Ovis aries JEQ12_002073 – Vacuolar protein-sorting-associated protein 36 [A0A836A082]

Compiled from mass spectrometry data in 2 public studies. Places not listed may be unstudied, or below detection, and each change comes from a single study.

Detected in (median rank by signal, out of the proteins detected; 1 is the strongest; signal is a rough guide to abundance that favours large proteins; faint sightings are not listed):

- liver  #2800 of 4800 (1 study)

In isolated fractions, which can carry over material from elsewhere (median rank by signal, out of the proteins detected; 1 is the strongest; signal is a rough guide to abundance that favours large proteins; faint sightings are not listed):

- amniotic epithelial cells, microvesicle-depleted culture medium  #560 of 2100 (1 study)
- amniotic epithelial cells, culture medium  #600 of 2400 (1 study)